**Putative membrane protein involved in polysaccharide export (BT_0613), Bacteroides thetaiotaomicron**

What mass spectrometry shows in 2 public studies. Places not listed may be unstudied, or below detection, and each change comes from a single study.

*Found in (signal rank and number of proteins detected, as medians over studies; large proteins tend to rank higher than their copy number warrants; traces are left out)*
• cultured cells: rank 1300 of 2200 (1 study)

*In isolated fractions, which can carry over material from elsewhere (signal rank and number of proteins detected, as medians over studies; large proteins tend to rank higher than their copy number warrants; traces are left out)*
• cultured cells, membranes: rank 260 of 3200 (1 study)

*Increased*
• rokA (glucokinase) deletion vs wild type — whole cells of Bacteroides thetaiotaomicron VPI-5482 — 1.6x (n=5)
• rokA deletion in ppGpp0 background vs ppGpp0 alone — whole cells of Bacteroides thetaiotaomicron VPI-5482 — 1.6x (n=6)

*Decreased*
• bamH deletion vs wild type — total membrane fraction of Bacteroides thetaiotaomicron VPI-5482 cultured anaerobically in rich medium — 2.5x (n=3)